WASH complex subunit FAM21A (FAM21A) in Macaca mulatta

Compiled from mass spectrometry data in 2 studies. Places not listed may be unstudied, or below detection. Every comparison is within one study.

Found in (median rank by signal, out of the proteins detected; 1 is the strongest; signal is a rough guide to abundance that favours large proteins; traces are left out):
• pituitary gland | #3300 of 7200 (1 study)
• kidney | #3100 of 5900 (1 study)
• skin of back | #3500 of 5300 (1 study)
• superior temporal gyrus | #4100 of 6000 (1 study)

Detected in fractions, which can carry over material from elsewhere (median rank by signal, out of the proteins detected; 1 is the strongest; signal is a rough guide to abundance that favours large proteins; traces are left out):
• prefrontal cortex, heat-stable fraction | #220 of 1200 (1 study)